# Plasma membrane proteome of mouse splenic dendritic cells [1-456 of 1368]

Dendritic cells were purified from the spleens of wild-type mice and surface-labelled with antibodies. After mechanical disruption, plasma membrane microsomes carrying the label were captured by magnetic immunoaffinity and analysed by label-free mass spectrometry. This is the reference surface fraction for studying the membrane E3 ubiquitin ligase MARCH1.

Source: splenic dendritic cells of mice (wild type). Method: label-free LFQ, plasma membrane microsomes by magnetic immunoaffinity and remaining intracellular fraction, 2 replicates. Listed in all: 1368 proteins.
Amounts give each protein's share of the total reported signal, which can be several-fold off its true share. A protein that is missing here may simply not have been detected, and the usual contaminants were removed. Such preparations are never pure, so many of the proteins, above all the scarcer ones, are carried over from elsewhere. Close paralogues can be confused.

| Gene | Accession | Share (ppm) | Detected in |
| --- | --- | --- | --- |
| Actg1 | P63260 | 400000 | 2/2 |
| H4c1 | P62806 | 41000 | 2/2 |
| Myh9 | Q8VDD5 | 27000 | 2/2 |
| Itgb2 | P11835 | 18000 | 2/2 |
| Actb | P60710 | 18000 | 2/2 |
| Hist1h2ap/Hist1h2ao/Hist1h2an/… | C0HKE9 | 15000 | 2/2 |
| Gnai2 | P08752 | 15000 | 2/2 |
| Hist1h2bp/H2bc12/H2bc4/… | Q8CGP2 | 12000 | 2/2 |
| Ptprc | P06800 | 12000 | 2/2 |
| Anpep | P97449 | 11000 | 2/2 |
| Vim | P20152 | 9100 | 2/2 |
| H1-2 | P15864 | 7700 | 2/2 |
| H3-3a/H3c2/H3c1/… | P84244 | 7400 | 2/2 |
| Myo1g | Q5SUA5 | 6800 | 2/2 |
| Coro1a | O89053 | 6400 | 2/2 |
| H2-D1/H2-L | P01899 | 5900 | 2/2 |
| Atp1a1 | Q8VDN2 | 5800 | 2/2 |
| Iqgap1 | Q9JKF1 | 5600 | 2/2 |
| Itgax | Q9QXH4 | 5500 | 2/2 |
| Gnb2 | P62880 | 4800 | 2/2 |
| Actbl2 | Q8BFZ3 | 4800 | 2/2 |
| Tubb5 | P99024 | 4400 | 2/2 |
| Dock10 | Q8BZN6 | 4300 | 2/2 |
| Sptbn1 | Q62261 | 4300 | 2/2 |
| Tuba1b | P05213 | 4200 | 2/2 |
| H2-K1 | P01901 | 4200 | 2/2 |
| H2-Ab1 | P14483 | 4000 | 2/2 |
| Itgal | P24063 | 4000 | 2/2 |
| Dock8 | Q8C147 | 3900 | 2/2 |
| Cd74 | P04441 | 3900 | 2/2 |
| Actr3 | Q99JY9 | 3700 | 2/2 |
| Lyn | P25911 | 3700 | 2/2 |
| Sptan1 | P16546 | 3600 | 2/2 |
| Rps27a/Uba52/Ubb/… | P62983 | 3600 | 2/2 |
| H2-Aa | P14434 | 3500 | 2/2 |
| Cltc | Q68FD5 | 3200 | 2/2 |
| Slc25a5 | P51881 | 3000 | 2/2 |
| Rac1/Rac3 | P63001 | 3000 | 2/2 |
| Tln1 | P26039 | 3000 | 2/2 |
| Rhog | P84096 | 3000 | 2/2 |
| Atp5f1a | Q03265 | 2700 | 2/2 |
| Rab7a | P51150 | 2600 | 2/2 |
| Dock2 | Q8C3J5 | 2500 | 2/2 |
| Actr2 | P61161 | 2400 | 2/2 |
| Rap1b | Q99JI6 | 2400 | 2/2 |
| Arpc1b | Q9WV32 | 2300 | 2/2 |
| Hspa5 | P20029 | 2200 | 2/2 |
| Arpc2 | Q9CVB6 | 2200 | 2/2 |
| Cd44 | P15379 | 2200 | 2/2 |
| Cd48 | P18181 | 2200 | 2/2 |
| H1-5 | P43276 | 2100 | 2/2 |
| Rab6a/Rab6b | P35279 | 2100 | 2/2 |
| Fmnl1 | Q9JL26 | 2100 | 2/2 |
| Rab11b | P46638 | 2100 | 2/2 |
| Dock11 | A2AF47 | 2000 | 2/2 |
| Myl12b/Myl9 | Q3THE2 | 2000 | 2/2 |
| Evi2b | Q8VD58 | 2000 | 2/2 |
| Rab1a | P62821 | 1900 | 2/2 |
| Icam1 | P13597 | 1900 | 2/2 |
| Hspa8 | P63017 | 1800 | 2/2 |
| Cdc42 | P60766 | 1800 | 2/2 |
| Arpc4 | P59999 | 1700 | 2/2 |
| Myo1c | Q9WTI7 | 1700 | 2/2 |
| Rp2 | Q9EPK2 | 1700 | 2/2 |
| Cse1l | Q9ERK4 | 1700 | 2/2 |
| Myl6 | Q60605 | 1600 | 2/2 |
| Cd36 | Q08857 | 1600 | 2/2 |
| Mpeg1 | A1L314 | 1600 | 2/2 |
| Sf3b3 | Q921M3 | 1600 | 2/2 |
| Adgre5 | Q9Z0M6 | 1500 | 2/2 |
| Itgb1 | P09055 | 1500 | 2/2 |
| Capza2 | P47754 | 1500 | 2/2 |
| Sf3b1 | Q99NB9 | 1500 | 2/2 |
| Esyt1 | Q3U7R1 | 1500 | 2/2 |
| Atp1b3 | P97370 | 1400 | 2/2 |
| Pdia3 | P27773 | 1400 | 2/2 |
| Snap23 | O09044 | 1400 | 2/2 |
| Iqgap2 | Q3UQ44 | 1400 | 2/2 |
| Lmnb1 | P14733 | 1400 | 2/2 |
| Cd47 | Q61735 | 1400 | 2/2 |
| Rab32 | Q9CZE3 | 1300 | 2/2 |
| Myo1f | P70248 | 1300 | 2/2 |
| Dhx15 | O35286 | 1300 | 2/2 |
| Hsp90ab1 | P11499 | 1300 | 2/2 |
| H1-1 | P43275 | 1300 | 2/2 |
| Capzb | P47757 | 1200 | 2/2 |
| Lman2 | Q9DBH5 | 1200 | 2/2 |
| Prpf8 | Q99PV0 | 1200 | 2/2 |
| Snrnp200 | Q6P4T2 | 1200 | 2/2 |
| Canx | P35564 | 1200 | 2/2 |
| H1-4 | P43274 | 1200 | 2/2 |
| Gng2 | P63213 | 1200 | 2/2 |
| Gnb1 | P62874 | 1200 | 2/2 |
| Rhoa/Rhoc | Q9QUI0 | 1200 | 2/2 |
| Cd180 | Q62192 | 1100 | 2/2 |
| Alcam | Q61490 | 1100 | 2/2 |
| Msn | P26041 | 1100 | 2/2 |
| Vdac2 | Q60930 | 1100 | 2/2 |
| Coro1c | Q9WUM4 | 1100 | 2/2 |
| Slc3a2 | P10852 | 1100 | 2/2 |
| Glud1 | P26443 | 1100 | 2/2 |
| Siglec1 | Q62230 | 1000 | 2/2 |
| Mtco2 | P00405 | 1000 | 2/2 |
| Actn1 | Q7TPR4 | 1000 | 2/2 |
| Sirpa | P97797 | 1000 | 2/2 |
| Efhd2 | Q9D8Y0 | 1000 | 2/2 |
| Hsp90b1 | P08113 | 1000 | 2/2 |
| Cox4i1 | P19783 | 1000 | 2/2 |
| Eef1a1 | P10126 | 970 | 2/2 |
| Itgam | P05555 | 960 | 2/2 |
| Ralb | Q9JIW9 | 960 | 2/2 |
| Stx7 | O70439 | 960 | 2/2 |
| Glg1 | Q61543 | 960 | 2/2 |
| Rplp0 | P14869 | 910 | 2/2 |
| Rpl18 | P35980 | 910 | 2/2 |
| Itga4 | Q00651 | 910 | 2/2 |
| Rps3 | P62908 | 900 | 2/2 |
| Wdr1 | O88342 | 900 | 2/2 |
| Atp2b1 | G5E829 | 890 | 2/2 |
| Ap2a2 | P17427 | 890 | 2/2 |
| Coro2a | Q8C0P5 | 880 | 2/2 |
| Ap2b1 | Q9DBG3 | 880 | 2/2 |
| Trpv2 | Q9WTR1 | 870 | 2/2 |
| Rps8 | P62242 | 850 | 2/2 |
| Rpl4 | Q9D8E6 | 830 | 2/2 |
| Gnai3 | Q9DC51 | 830 | 2/2 |
| Plec | Q9QXS1 | 820 | 2/2 |
| Dock5 | B2RY04 | 820 | 2/2 |
| Elmo1 | Q8BPU7 | 810 | 2/2 |
| Taok3 | Q8BYC6 | 810 | 2/2 |
| Coro1b | Q9WUM3 | 790 | 2/2 |
| Stxbp3 | Q60770 | 790 | 2/2 |
| Psap | Q61207 | 770 | 2/2 |
| Plxnb2 | B2RXS4 | 770 | 2/2 |
| Hnrnpa2b1 | O88569 | 750 | 2/2 |
| Phb1 | P67778 | 740 | 2/2 |
| Ighg2b | P01867 | 730 | 2/2 |
| Gnas | Q6R0H7 | 730 | 2/2 |
| Rpl7a | P12970 | 720 | 2/2 |
| Rab5c | P35278 | 710 | 2/2 |
| Ap2a1 | P17426 | 710 | 2/2 |
| P01864 | P01864 | 710 | 2/2 |
| Myo18a | Q9JMH9 | 710 | 2/2 |
| Rpl6 | P47911 | 700 | 2/2 |
| Vdac1 | Q60932 | 700 | 2/2 |
| Hck | P08103 | 670 | 2/2 |
| Rab1b | Q9D1G1 | 670 | 2/2 |
| Epb41l2 | O70318 | 660 | 2/2 |
| Vamp3 | P63024 | 650 | 2/2 |
| Fgr | P14234 | 640 | 2/2 |
| Fermt3 | Q8K1B8 | 640 | 2/2 |
| Pkm | P52480 | 640 | 2/2 |
| Macroh2a1 | Q9QZQ8 | 640 | 2/2 |
| Lrch4 | Q921G6 | 640 | 2/2 |
| Cyrib | Q921M7 | 640 | 2/2 |
| Rab43 | Q8CG50 | 640 | 2/2 |
| Rpn1 | Q91YQ5 | 640 | 2/2 |
| Rab2a | P53994 | 600 | 2/2 |
| Cybb | Q61093 | 600 | 2/2 |
| Pi4ka | E9Q3L2 | 600 | 2/2 |
| Aldh3b1 | Q80VQ0 | 600 | 2/2 |
| Cyb5r3 | Q9DCN2 | 590 | 2/2 |
| Rab8a | P55258 | 590 | 2/2 |
| Tlr3 | Q99MB1 | 580 | 2/2 |
| Vamp8 | O70404 | 580 | 2/2 |
| Rpn2 | Q9DBG6 | 580 | 2/2 |
| Slc25a3 | Q8VEM8 | 580 | 2/2 |
| Eif4a1/Eif4a2 | P60843 | 580 | 2/2 |
| Phb2 | O35129 | 580 | 2/2 |
| Lcp1 | Q61233 | 580 | 2/2 |
| Cyfip2 | Q5SQX6 | 570 | 2/2 |
| Fmnl2 | A2APV2 | 570 | 2/2 |
| Inpp5d | Q9ES52 | 570 | 2/2 |
| Rps2 | P25444 | 570 | 2/2 |
| Ywhaz | P63101 | 570 | 2/2 |
| Arhgef2 | Q60875 | 560 | 2/2 |
| Ddx5 | Q61656 | 560 | 2/2 |
| Cd9 | P40240 | 560 | 2/2 |
| Atp2a2 | O55143 | 550 | 2/2 |
| Hnrnpm | Q9D0E1 | 550 | 2/2 |
| Tapbp | Q9R233 | 550 | 2/2 |
| Dync1h1 | Q9JHU4 | 550 | 2/2 |
| Cs | Q9CZU6 | 550 | 2/2 |
| Ly75 | Q60767 | 550 | 2/2 |
| Flna | Q8BTM8 | 550 | 2/2 |
| Atp5f1b | P56480 | 550 | 2/2 |
| Nckap1l | Q8K1X4 | 550 | 2/2 |
| Rps6 | P62754 | 540 | 2/2 |
| Stom | P54116 | 540 | 2/2 |
| Eftud2 | O08810 | 530 | 2/2 |
| Rab14 | Q91V41 | 530 | 2/2 |
| Vcp | Q01853 | 520 | 2/2 |
| Tap2 | P36371 | 520 | 2/2 |
| Cadm1 | Q8R5M8 | 510 | 2/2 |
| Sema4a | Q62178 | 510 | 2/2 |
| Rpl14 | Q9CR57 | 500 | 2/2 |
| Rpl22 | P67984 | 490 | 2/2 |
| Tm9sf2 | P58021 | 490 | 2/2 |
| Rpl13 | P47963 | 490 | 2/2 |
| Tap1 | P21958 | 490 | 2/2 |
| Rps4x | P62702 | 490 | 2/2 |
| Slc25a4 | P48962 | 480 | 2/2 |
| Marcks | P26645 | 480 | 2/2 |
| Alox5ap | P30355 | 480 | 2/2 |
| Hnrnpu | Q8VEK3 | 480 | 2/2 |
| Man2a1 | P27046 | 470 | 2/2 |
| Tmed10 | Q9D1D4 | 470 | 2/2 |
| Rala | P63321 | 470 | 2/2 |
| Basp1 | Q91XV3 | 470 | 2/2 |
| Hadha | Q8BMS1 | 470 | 2/2 |
| Rpl23 | P62830 | 470 | 2/2 |
| Entpd1 | P55772 | 460 | 2/2 |
| Calm3/Calm2/Calm1 | P0DP28 | 460 | 2/2 |
| Tm9sf3 | Q9ET30 | 460 | 2/2 |
| Rpl27a | P14115 | 460 | 2/2 |
| Idh2 | P54071 | 450 | 2/2 |
| Aco2 | Q99KI0 | 450 | 2/2 |
| Lsp1 | P19973 | 450 | 2/2 |
| Pals2 | Q9JLB0 | 450 | 2/2 |
| Tubb4b/Tubb4a | P68372 | 450 | 2/2 |
| Actn4 | P57780 | 450 | 2/2 |
| Uqcrc1 | Q9CZ13 | 450 | 2/2 |
| Pcbp1 | P60335 | 440 | 2/2 |
| Cnp | P16330 | 440 | 2/2 |
| Fcgr2 | P08101 | 440 | 2/2 |
| Rab10 | P61027 | 440 | 2/2 |
| Hnrnpa3 | Q8BG05 | 430 | 2/2 |
| Niban1 | Q3UW53 | 430 | 2/2 |
| Rpl7 | P14148 | 430 | 2/2 |
| Nsf | P46460 | 430 | 2/2 |
| Snrpa1 | P57784 | 430 | 2/2 |
| Slc44a2 | Q8BY89 | 420 | 2/2 |
| Sfpq | Q8VIJ6 | 420 | 2/2 |
| Rap2c | Q8BU31 | 420 | 2/2 |
| Rac2 | Q05144 | 420 | 2/2 |
| Capza1 | P47753 | 410 | 2/2 |
| H2-Eb1 | P18468 | 410 | 2/2 |
| Cct3 | P80318 | 410 | 2/2 |
| Gna13 | P27601 | 410 | 2/2 |
| Rpl13a | P19253 | 400 | 2/2 |
| Rrbp1 | Q99PL5 | 400 | 2/2 |
| Rps9 | Q6ZWN5 | 400 | 2/2 |
| Arf6 | P62331 | 400 | 2/2 |
| Pyhin1/Ifi214 | Q8BV49 | 400 | 2/2 |
| Ap2m1 | P84091 | 390 | 2/2 |
| Stx4 | P70452 | 390 | 2/2 |
| Ppp1ca | P62137 | 390 | 2/2 |
| Rpl15 | Q9CZM2 | 390 | 2/2 |
| Aldh2 | P47738 | 380 | 2/2 |
| Uqcrc2 | Q9DB77 | 380 | 2/2 |
| Vdac3 | Q60931 | 380 | 2/2 |
| Gcsam | Q6RFH4 | 380 | 2/2 |
| Tm9sf4 | Q8BH24 | 370 | 2/2 |
| Ifitm3 | Q9CQW9 | 370 | 2/2 |
| Sf3a1 | Q8K4Z5 | 360 | 2/2 |
| M6pr | P24668 | 360 | 2/2 |
| Hnrnpf | Q9Z2X1 | 360 | 2/2 |
| Rpl10a | P53026 | 350 | 2/2 |
| Rab18 | P35293 | 340 | 2/2 |
| H2-DMa | P28078 | 340 | 2/2 |
| Lnpep | Q8C129 | 340 | 2/2 |
| Dpp4 | P28843 | 340 | 2/2 |
| Efr3a | Q8BG67 | 340 | 2/2 |
| Havcr2 | Q8VIM0 | 340 | 2/2 |
| Anxa6 | P14824 | 340 | 2/2 |
| Cd82 | P40237 | 340 | 2/2 |
| Tmed9 | Q99KF1 | 340 | 2/2 |
| Rpl5 | P47962 | 340 | 2/2 |
| Myo5a | Q99104 | 330 | 2/2 |
| Rpl30 | P62889 | 320 | 2/2 |
| Gapdh | P16858 | 320 | 2/2 |
| Jak1 | P52332 | 320 | 2/2 |
| Tmpo | Q61033 | 320 | 2/2 |
| Clec2d | Q91V08 | 320 | 2/2 |
| Gpd2 | Q64521 | 310 | 2/2 |
| Pirb | P97484 | 310 | 2/2 |
| Dnah1 | E9Q8T7 | 310 | 1/2 |
| Rab8b | P61028 | 310 | 2/2 |
| Atp5pd | Q9DCX2 | 310 | 2/2 |
| Slc25a12 | Q8BH59 | 310 | 2/2 |
| Gnaq | P21279 | 300 | 2/2 |
| Snrpd2 | P62317 | 300 | 2/2 |
| Cox6c | Q9CPQ1 | 300 | 2/2 |
| Cr1l | Q64735 | 290 | 2/2 |
| Slc25a11 | Q9CR62 | 290 | 2/2 |
| Irgm1 | Q60766 | 290 | 2/2 |
| H2az2/H2az1 | Q3THW5 | 290 | 2/2 |
| Hnrnpk | P61979 | 290 | 2/2 |
| Palm | Q9Z0P4 | 290 | 2/2 |
| Clec10a | P49300 | 290 | 2/2 |
| Surf4 | Q64310 | 290 | 2/2 |
| Stat1 | P42225 | 290 | 2/2 |
| Cfl1 | P18760 | 290 | 2/2 |
| Erbin | Q80TH2 | 290 | 2/2 |
| Cdk12/Traf3ip3 | Q14AX6 | 280 | 1/2 |
| Myh14 | Q6URW6 | 280 | 1/2 |
| Cd8a | P01731 | 280 | 1/2 |
| Rpl8 | P62918 | 280 | 2/2 |
| Nup210 | Q9QY81 | 280 | 2/2 |
| Rras2 | P62071 | 280 | 2/2 |
| Atp5po | Q9DB20 | 280 | 2/2 |
| Rap1a | P62835 | 280 | 2/2 |
| Stxbp2 | Q64324 | 280 | 2/2 |
| Lrch1 | P62046 | 280 | 2/2 |
| Gng12 | Q9DAS9 | 280 | 2/2 |
| Spn | P15702 | 280 | 2/2 |
| Sec22b | O08547 | 280 | 2/2 |
| Rpl3 | P27659 | 280 | 2/2 |
| Selplg | Q62170 | 270 | 2/2 |
| Rpl12 | P35979 | 270 | 2/2 |
| H2-DMb1 | P35737 | 270 | 2/2 |
| Lrrc59 | Q922Q8 | 270 | 2/2 |
| Rps11 | P62281 | 270 | 2/2 |
| Ywhae | P62259 | 270 | 2/2 |
| Rpl27 | P61358 | 270 | 2/2 |
| Immt | Q8CAQ8 | 270 | 2/2 |
| Scamp2 | Q9ERN0 | 270 | 2/2 |
| Mdh2 | P08249 | 270 | 2/2 |
| Twf2 | Q9Z0P5 | 270 | 2/2 |
| Myadm | O35682 | 270 | 2/2 |
| Rps3a | P97351 | 260 | 2/2 |
| Sf3a3 | Q9D554 | 260 | 2/2 |
| Esyt2 | Q3TZZ7 | 260 | 2/2 |
| Cyb5a | P56395 | 260 | 2/2 |
| Rps13 | P62301 | 260 | 2/2 |
| Tyk2 | Q9R117 | 260 | 2/2 |
| Rpl24 | Q8BP67 | 260 | 2/2 |
| Slc1a5 | P51912 | 260 | 2/2 |
| Prpf19 | Q99KP6 | 260 | 2/2 |
| Eif4a3 | Q91VC3 | 260 | 2/2 |
| Nono | Q99K48 | 250 | 2/2 |
| Acadl | P51174 | 250 | 2/2 |
| Snrpd3 | P62320 | 250 | 2/2 |
| Atp5f1c | Q91VR2 | 250 | 2/2 |
| Rtn4 | Q99P72 | 250 | 2/2 |
| Rasa3 | Q60790 | 250 | 2/2 |
| Rps25 | P62852 | 250 | 2/2 |
| Rps27 | Q6ZWU9 | 250 | 2/2 |
| Btla | Q7TSA3 | 250 | 2/2 |
| Plekho1 | Q9JIY0 | 250 | 2/2 |
| Gpx1 | P11352 | 240 | 2/2 |
| Rpl18a | P62717 | 240 | 2/2 |
| Rpl9 | P51410 | 240 | 2/2 |
| Rps7 | P62082 | 240 | 2/2 |
| Mlec | Q6ZQI3 | 240 | 2/2 |
| Cct4 | P80315 | 240 | 2/2 |
| Hsd17b11 | Q9EQ06 | 240 | 2/2 |
| Atp1a3 | Q6PIC6 | 240 | 2/2 |
| Fyn | P39688 | 240 | 2/2 |
| Ddost | O54734 | 240 | 2/2 |
| Apobr | Q8VBT6 | 240 | 2/2 |
| Nucb1 | Q02819 | 230 | 2/2 |
| Rps26 | P62855 | 230 | 2/2 |
| Rab7b | Q8VEA8 | 230 | 2/2 |
| Eef2 | P58252 | 230 | 2/2 |
| Rpl17 | Q9CPR4 | 230 | 2/2 |
| Sf3b6 | P59708 | 230 | 2/2 |
| Golga5 | Q9QYE6 | 230 | 2/2 |
| Nras | P08556 | 230 | 2/2 |
| Abcc1 | O35379 | 230 | 2/2 |
| Hnrnpc | Q9Z204 | 230 | 2/2 |
| Ndufs1 | Q91VD9 | 220 | 2/2 |
| Rpl31 | P62900 | 220 | 2/2 |
| Cct8 | P42932 | 220 | 2/2 |
| Dhx9 | O70133 | 220 | 2/2 |
| Cap1 | P40124 | 220 | 2/2 |
| Copa | Q8CIE6 | 220 | 2/2 |
| Sting1 | Q3TBT3 | 220 | 2/2 |
| Sfxn3 | Q91V61 | 210 | 2/2 |
| Lrrc25 | Q8K1T1 | 210 | 2/2 |
| Evi2a | P20934 | 210 | 2/2 |
| Tufm | Q8BFR5 | 210 | 2/2 |
| Rgs19 | Q9CX84 | 210 | 2/2 |
| Tmem165 | P52875 | 200 | 2/2 |
| Hnrnpul1 | Q8VDM6 | 200 | 2/2 |
| Syngr2 | O55101 | 200 | 2/2 |
| Erlin2 | Q8BFZ9 | 200 | 2/2 |
| Rps18 | P62270 | 200 | 2/2 |
| Gdi2 | Q61598 | 200 | 2/2 |
| Rps15a | P62245 | 200 | 2/2 |
| Epb41 | P48193 | 200 | 2/2 |
| Arf5 | P84084 | 200 | 2/2 |
| Fus | P56959 | 200 | 2/2 |
| Arl6ip5 | Q8R5J9 | 200 | 2/2 |
| U2af2 | P26369 | 200 | 2/2 |
| Stt3a | P46978 | 200 | 2/2 |
| Cox5a | P12787 | 200 | 2/2 |
| U2af1l4/U2af1 | Q8BGJ9 | 190 | 2/2 |
| Ly9 | Q01965 | 190 | 2/2 |
| Rps16 | P14131 | 190 | 2/2 |
| Rps20 | P60867 | 190 | 2/2 |
| Ppib | P24369 | 190 | 2/2 |
| Pld4 | Q8BG07 | 190 | 2/2 |
| Trim21 | Q62191 | 190 | 2/2 |
| Sh3bp1 | P55194 | 190 | 2/2 |
| Mpo | P11247 | 180 | 2/2 |
| Arpc3 | Q9JM76 | 180 | 2/2 |
| Rab21 | P35282 | 180 | 2/2 |
| Dnajc5 | P60904 | 180 | 2/2 |
| Ptbp1 | P17225 | 180 | 2/2 |
| Ap1b1 | O35643 | 180 | 2/2 |
| Rpl11 | Q9CXW4 | 180 | 2/2 |
| Hsd17b12 | O70503 | 180 | 2/2 |
| Rpl35a | O55142 | 180 | 2/2 |
| Hbb-b1/Hbb-b2 | P02088 | 180 | 2/2 |
| Rpl32 | P62911 | 180 | 2/2 |
| Sec61a1 | P61620 | 180 | 2/2 |
| Pdia6 | Q922R8 | 180 | 2/2 |
| Man1b1 | A2AJ15 | 180 | 2/2 |
| Zdhhc13 | Q9CWU2 | 180 | 2/2 |
| Kpnb1 | P70168 | 180 | 2/2 |
| Tcp1 | P11983 | 180 | 2/2 |
| Parp1 | P11103 | 180 | 2/2 |
| Cd38 | P56528 | 180 | 2/2 |
| Kit | P05532 | 180 | 2/2 |
| Rpl10/Rpl10l | Q6ZWV3 | 180 | 2/2 |
| Elmo2 | Q8BHL5 | 180 | 2/2 |
| Hm13 | Q9D8V0 | 170 | 2/2 |
| Rps17 | P63276 | 170 | 2/2 |
| Ddx46 | Q569Z5 | 170 | 2/2 |
| Rpl34 | Q9D1R9 | 170 | 2/2 |
| Pip4k2a | O70172 | 170 | 2/2 |
| Snrpd1 | P62315 | 170 | 2/2 |
| Hadhb | Q99JY0 | 170 | 2/2 |
| Galnt1 | O08912 | 170 | 2/2 |
| Luc7l2 | Q7TNC4 | 170 | 2/2 |
| Plekho2 | Q8K124 | 170 | 2/2 |
| Dlst | Q9D2G2 | 170 | 2/2 |
| Ndufa4 | Q62425 | 170 | 2/2 |
| Atp5mg | Q9CPQ8 | 170 | 2/2 |
| Hnrnpul2 | Q00PI9 | 160 | 2/2 |
| Unc93b1 | Q8VCW4 | 160 | 2/2 |
| Flot2 | Q60634 | 160 | 2/2 |
| Golga2 | Q921M4 | 160 | 2/2 |
| Ppp2r1a | Q76MZ3 | 160 | 2/2 |
| Rpl23a | P62751 | 160 | 2/2 |
| Yipf4 | Q8C407 | 160 | 2/2 |
| Slc7a5 | Q9Z127 | 160 | 2/2 |
| Rpl19 | P84099 | 160 | 2/2 |
| Arf3/Arf1/Arf2 | P61205 | 160 | 2/2 |
| Galnt7 | Q80VA0 | 160 | 2/2 |
| Flii | Q9JJ28 | 160 | 2/2 |
| Lrch3 | Q8BVU0 | 160 | 2/2 |
| Banf1 | O54962 | 160 | 2/2 |
| Ssrp1 | Q08943 | 160 | 2/2 |
| B4galnt1 | Q09200 | 160 | 2/2 |
| Clec12a | Q504P2 | 160 | 2/2 |
| Wasf2 | Q8BH43 | 160 | 2/2 |
| Ddx17 | Q501J6 | 160 | 2/2 |
| P10404 | P10404 | 160 | 2/2 |
| Tomm70 | Q9CZW5 | 160 | 2/2 |
| Mtch2 | Q791V5 | 160 | 2/2 |
| Cct7 | P80313 | 160 | 2/2 |
| Sacm1l | Q9EP69 | 150 | 2/2 |
| Scimp | Q3UU41 | 150 | 2/2 |
| Sfxn1 | Q99JR1 | 150 | 2/2 |

Leukocyte surface proteins rank high, including integrin beta-2, CD45 (Ptprc), CD11c (Itgax) and MHC class I and class II chains, alongside cortical actin, myosin-9 and spectrins. Core histones are also abundant, which points to some nuclear carryover into the captured membranes.